## PADG_02764 Thioredoxin-like fold domain-containing protein, Paracoccidioides brasiliensis [C1G6F9]

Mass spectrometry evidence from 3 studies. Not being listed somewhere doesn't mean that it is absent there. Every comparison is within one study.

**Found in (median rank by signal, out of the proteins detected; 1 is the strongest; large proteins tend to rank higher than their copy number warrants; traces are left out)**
- yeast cells — no. 59 of 1200 (1 study)
- cultured cells — no. 74 of 1000 (2 studies, 58 to 90)

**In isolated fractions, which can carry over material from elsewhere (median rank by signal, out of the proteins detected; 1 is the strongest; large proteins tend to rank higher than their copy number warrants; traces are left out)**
- cultured cells, extracellular vesicles — no. 120 of 660 (1 study)